# Probable N-acetyl-gamma-glutamyl-phosphate reductase, chloroplastic (VIT_03s0063g01110) in Vitis vinifera

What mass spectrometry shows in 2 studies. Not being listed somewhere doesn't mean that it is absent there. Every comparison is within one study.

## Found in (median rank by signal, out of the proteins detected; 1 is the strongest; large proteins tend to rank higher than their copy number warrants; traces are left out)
  leaf (Vitis vinifera with Grapevine red blotch virus): #530 of 3000 (1 study)
  leaf: #540 of 2900 (1 study)
  young leaf: #510 of 2400 (1 study)
  young leaf (Vitis vinifera with Grapevine red blotch virus): #560 of 2400 (1 study)
  leaf petiole: #1000 of 3900 (1 study)
  leaf petiole (Vitis vinifera with Grapevine red blotch virus): #1100 of 4000 (1 study)
  berry mesocarp: #670 of 1400 (1 study)

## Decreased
  veraison vs pre-veraison, in berry mesocarp of Niagara Rosada grapevine: 3.1× (n=3)
  post-veraison vs pre-veraison, in berry mesocarp of Niagara Rosada grapevine: 4.5× (n=3)